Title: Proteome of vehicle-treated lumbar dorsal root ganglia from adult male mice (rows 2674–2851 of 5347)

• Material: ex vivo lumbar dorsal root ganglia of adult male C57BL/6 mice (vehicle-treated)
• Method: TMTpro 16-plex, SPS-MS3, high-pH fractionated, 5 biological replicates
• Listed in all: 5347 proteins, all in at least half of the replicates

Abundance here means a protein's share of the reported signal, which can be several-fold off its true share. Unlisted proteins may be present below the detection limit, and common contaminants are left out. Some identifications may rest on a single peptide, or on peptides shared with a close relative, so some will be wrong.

Cell division cycle protein 23 homolog (Cdc23): 71 ppm; Phosphoprotein associated with glycosphingolipid-enriched microdomains 1 (Pag1): 71 ppm; Large ribosomal subunit protein uL24 (Rpl26): 71 ppm; Actin-binding LIM protein 2 (Ablim2): 71 ppm; Bifunctional coenzyme A synthase (Coasy): 71 ppm; Histone-lysine N-methyltransferase SETD7 (Setd7): 71 ppm; Mitochondrial inner membrane m-AAA protease component paraplegin (Spg7): 71 ppm; E3 ubiquitin-protein ligase ARIH1 (Arih1): 71 ppm; GRB10-interacting GYF protein 2 (Gigyf2): 71 ppm; Quinone oxidoreductase (Cryz): 71 ppm; Rho GTPase-activating protein 5 (Arhgap5): 71 ppm; Actin-related protein 2/3 complex subunit 5 (Arpc5): 71 ppm; Arf-GAP domain and FG repeat-containing protein 1 (Agfg1): 71 ppm; Phosphofurin acidic cluster sorting protein 2 (Pacs2): 71 ppm; Mitochondrial intermediate peptidase (Mipep): 71 ppm; ADP-ribosylation factor-binding protein GGA2 (Gga2): 71 ppm; Emerin (Emd): 70 ppm; Thioredoxin reductase 2, mitochondrial (Txnrd2): 70 ppm; Cytospin-A (Specc1l): 70 ppm; Barrier-to-autointegration factor (Banf1): 70 ppm; TP53-binding protein 1 (Tp53bp1): 70 ppm; Protein Aster-B (Gramd1b): 70 ppm; Nuclear pore glycoprotein p62 (Nup62): 70 ppm; Unconventional myosin-IXb (Myo9b): 70 ppm; Golgi-associated PDZ and coiled-coil motif-containing protein (Gopc): 70 ppm; Mitochondrial import inner membrane translocase subunit TIM50 (Timm50): 70 ppm; FERM domain-containing protein 8 (Frmd8): 70 ppm; Exocyst complex component 8 (Exoc8): 70 ppm.
Trans-1,2-dihydrobenzene-1,2-diol dehydrogenase (Dhdh): 70 ppm; ATP-dependent RNA helicase DDX42 (Ddx42): 70 ppm; Protein SON (Son): 70 ppm; Adenylosuccinate synthetase isozyme 1 (Adss1): 70 ppm; Protein IMPACT (Impact): 70 ppm; Smoothelin (Smtn): 70 ppm; Polypeptide N-acetylgalactosaminyltransferase 1 (Galnt1): 70 ppm; Fatty acid-binding protein, adipocyte (Fabp4): 70 ppm; Calcium uniporter regulatory subunit MCUb, mitochondrial (Mcub): 70 ppm; Polypeptide N-acetylgalactosaminyltransferase 2 (Galnt2): 69 ppm; E3 ubiquitin/ISG15 ligase TRIM25 (Trim25): 69 ppm; Probable phospholipid-transporting ATPase IIB (Atp9b): 69 ppm; Thiamine-triphosphatase (Thtpa): 69 ppm; Phosphopantothenate--cysteine ligase (Ppcs): 69 ppm; Carbonyl reductase [NADPH] 2 (Cbr2): 69 ppm; Macoilin (Maco1): 69 ppm; Protein phosphatase inhibitor 2 (Ppp1r2): 69 ppm; Serine/threonine-protein phosphatase 2A 56 kDa regulatory subunit epsilon isoform (Ppp2r5e): 69 ppm; Mitochondrial carrier homolog 1 (Mtch1): 69 ppm; Leukocyte elastase inhibitor A (Serpinb1a): 69 ppm; Fatty acyl-CoA reductase 1 (Far1): 69 ppm; Protein canopy homolog 3 (Cnpy3): 69 ppm; Voltage-dependent L-type calcium channel subunit alpha-1S (Cacna1s): 69 ppm; Protein PET100 homolog, mitochondrial (Pet100): 68 ppm; EF-hand domain-containing protein D2 (Efhd2): 68 ppm; F-box/WD repeat-containing protein 11 (Fbxw11): 68 ppm; Alpha-1,6-mannosyl-glycoprotein 2-beta-N-acetylglucosaminyltransferase (Mgat2): 68 ppm; Receptor-type tyrosine-protein phosphatase F (Ptprf): 68 ppm.
Exocyst complex component 6B (Exoc6b): 68 ppm; Filamin-A-interacting protein 1 (Filip1): 68 ppm; Protein PRRC1 (Prrc1): 68 ppm; Serine incorporator 1 (Serinc1): 68 ppm; Proliferating cell nuclear antigen (Pcna): 68 ppm; ADP-ribose pyrophosphatase, mitochondrial (Nudt9): 68 ppm; Heterogeneous nuclear ribonucleoprotein A1 (Hnrnpa1): 68 ppm; Telomerase RNA component interacting RNase (Trir): 68 ppm; Nuclear pore complex protein Nup54 (Nup54): 68 ppm; SAFB-like transcription modulator (Sltm): 68 ppm; Potassium voltage-gated channel subfamily A member 2 (Kcna2): 68 ppm; Oligoribonuclease, mitochondrial (Rexo2): 68 ppm; Adrenodoxin, mitochondrial (Fdx1): 68 ppm; Large ribosomal subunit protein uL1m (Mrpl1): 67 ppm; SNW domain-containing protein 1 (Snw1): 67 ppm; Choline O-acetyltransferase (Chat): 67 ppm; Ceramide transfer protein (Cert1): 67 ppm; Synaptic vesicle glycoprotein 2C (Sv2c): 67 ppm; Chromobox protein homolog 5 (Cbx5): 67 ppm; Cytochrome c oxidase assembly protein COX14 (Cox14): 67 ppm; Golgi pH regulator (Gpr89): 67 ppm; Polypeptide N-acetylgalactosaminyltransferase 16 (Galnt16): 67 ppm; Epsin-1 (Epn1): 67 ppm; Aldehyde oxidase 1 (Aox1): 67 ppm; Mitochondrial nicotinamide adenine dinucleotide transporter SLC25A51 (Slc25a51): 67 ppm; Outer kinetochore KNL1 complex subunit ZWINT (Zwint): 67 ppm; Syntaxin-12 (Stx12): 67 ppm; ATP-binding cassette sub-family C member 4 (Abcc4): 67 ppm.
RNA cytosine C(5)-methyltransferase NSUN2 (Nsun2): 67 ppm; BRISC and BRCA1-A complex member 2 (Babam2): 67 ppm; FAST kinase domain-containing protein 2, mitochondrial (Fastkd2): 67 ppm; Nuclear transport factor 2 (Nutf2): 67 ppm; Plasmanylethanolamine desaturase 1 (Peds1): 67 ppm; Eukaryotic translation initiation factor 3 subunit F (Eif3f): 66 ppm; NADH dehydrogenase [ubiquinone] 1 alpha subcomplex subunit 6 (Ndufa6): 66 ppm; EPM2A-interacting protein 1 (Epm2aip1): 66 ppm; Carboxypeptidase Q (Cpq): 66 ppm; Signal transducer and transcription activator 6 (Stat6): 66 ppm; Galectin-related protein (Lgalsl): 66 ppm; Symplekin (Sympk): 66 ppm; GH3 domain-containing protein (Ghdc): 66 ppm; Prostaglandin-H2 D-isomerase (Ptgds): 66 ppm; Protein cereblon (Crbn): 66 ppm; Palmitoyltransferase ZDHHC21 (Zdhhc21): 66 ppm; Leucine-rich repeat LGI family member 2 (Lgi2): 66 ppm; Tetratricopeptide repeat protein 9A (Ttc9): 66 ppm; Large ribosomal subunit protein mL50 (Mrpl50): 66 ppm; Extracellular superoxide dismutase [Cu-Zn] (Sod3): 66 ppm; E3 ubiquitin-protein ligase HECW1 (Hecw1): 65 ppm; Peroxisomal coenzyme A diphosphatase NUDT7 (Nudt7): 65 ppm; Pigment epithelium-derived factor (Serpinf1): 65 ppm; Hematopoietic progenitor cell antigen CD34 (Cd34): 65 ppm; Large ribosomal subunit protein bL28m (Mrpl28): 65 ppm; RNA-binding protein EWS (Ewsr1): 65 ppm; Small ribosomal subunit protein uS15m (Mrps15): 65 ppm; Glycerophosphocholine phosphodiesterase GPCPD1 (Gpcpd1): 65 ppm.
Transcription elongation factor A protein 1 (Tcea1): 65 ppm; Numb-like protein (Numbl): 65 ppm; Ras-related protein Rab-4B (Rab4b): 65 ppm; 3-mercaptopyruvate sulfurtransferase (Mpst): 65 ppm; VPS35 endosomal protein-sorting factor-like (Vps35l): 65 ppm; Synaptojanin-2-binding protein (Synj2bp): 65 ppm; Reticulocalbin-3 (Rcn3): 65 ppm; Cytochrome c oxidase copper chaperone (Cox17): 65 ppm; Large ribosomal subunit protein mL55 (Mrpl55): 65 ppm; Septin-6 (Septin6): 65 ppm; V-type proton ATPase subunit G 2 (Atp6v1g2): 65 ppm; LHFPL tetraspan subfamily member 2 protein (Lhfpl2): 65 ppm; Dual specificity mitogen-activated protein kinase kinase 1 (Map2k1): 65 ppm; Treacle protein (Tcof1): 65 ppm; Mitochondrial carrier homolog 2 (Mtch2): 64 ppm; Nucleolar RNA helicase 2 (Ddx21): 64 ppm; Major facilitator superfamily domain-containing protein 10 (Mfsd10): 64 ppm; Retinol dehydrogenase 14 (Rdh14): 64 ppm; WD repeat-containing protein 47 (Wdr47): 64 ppm; Protein S100-A1 (S100a1): 64 ppm; Cytochrome b-c1 complex subunit 8 (Uqcrq): 64 ppm; Protein-glutamine gamma-glutamyltransferase 2 (Tgm2): 64 ppm; Disabled homolog 2-interacting protein (Dab2ip): 64 ppm; Tyrosine-protein phosphatase non-receptor type 13 (Ptpn13): 64 ppm; MOB kinase activator 1B (Mob1b): 64 ppm; Small ribosomal subunit protein mS23 (Mrps23): 64 ppm; Protein PBDC1 (Pbdc1): 64 ppm; FHF complex subunit HOOK interacting protein 2A (Fhip2a): 64 ppm.
Vesicle-associated membrane protein 5 (Vamp5): 64 ppm; Emopamil-binding protein-like (Ebpl): 64 ppm; Nuclear receptor-binding protein (Nrbp1): 64 ppm; Solute carrier family 12 member 7 (Slc12a7): 63 ppm; Sphingomyelin phosphodiesterase 2 (Smpd2): 63 ppm; La-related protein 4B (Larp4b): 63 ppm; Histone H2A.V (H2az2): 63 ppm; 5'-AMP-activated protein kinase catalytic subunit alpha-1 (Prkaa1): 63 ppm; Endoplasmic reticulum-Golgi intermediate compartment protein 2 (Ergic2): 63 ppm; Regulator of MON1-CCZ1 complex (Rmc1): 63 ppm; Metal transporter CNNM3 (Cnnm3): 63 ppm; Selenide, water dikinase 1 (Sephs1): 63 ppm; Ubiquitin-associated and SH3 domain-containing protein B (Ubash3b): 63 ppm; Ras-related protein R-Ras (Rras): 63 ppm; Ubiquitin-fold modifier-conjugating enzyme 1 (Ufc1): 63 ppm; Cerebellar degeneration-related protein 2-like (Cdr2l): 63 ppm; Neurogenic locus notch homolog protein 2 (Notch2): 63 ppm; Alpha-2-HS-glycoprotein (Ahsg): 63 ppm; Transcription elongation factor SPT5 (Supt5h): 63 ppm; Nucleolar protein 3 (Nol3): 63 ppm; Rho GTPase-activating protein 12 (Arhgap12): 63 ppm; RNA-binding motif protein, X chromosome (Rbmx): 63 ppm; Cell division cycle protein 16 homolog (Cdc16): 63 ppm; Inositol polyphosphate 5-phosphatase K (Inpp5k): 63 ppm; Beta-catenin-like protein 1 (Ctnnbl1): 63 ppm; High affinity cationic amino acid transporter 1 (Slc7a1): 63 ppm; Membrane-associated guanylate kinase, WW and PDZ domain-containing protein 2 (Magi2): 63 ppm; Junctophilin-2 (Jph2): 63 ppm.
H-2 class II histocompatibility antigen, A-U alpha chain (H2-Aa): 63 ppm; Synapse-associated protein 1 (Syap1): 62 ppm; Protein NipSnap homolog 1 (Nipsnap1): 62 ppm; Serine/arginine-rich splicing factor 3 (Srsf3): 62 ppm; DNA-directed RNA polymerases I, II, and III subunit RPABC1 (Polr2e): 62 ppm; Y-box-binding protein 3 (Ybx3): 62 ppm; Scavenger receptor cysteine-rich type 1 protein M130 (Cd163): 62 ppm; Core histone macro-H2A.1 (Macroh2a1): 62 ppm; Deubiquitinating protein VCPIP1 (Vcpip1): 62 ppm; Prenylated Rab acceptor protein 1 (Rabac1): 62 ppm.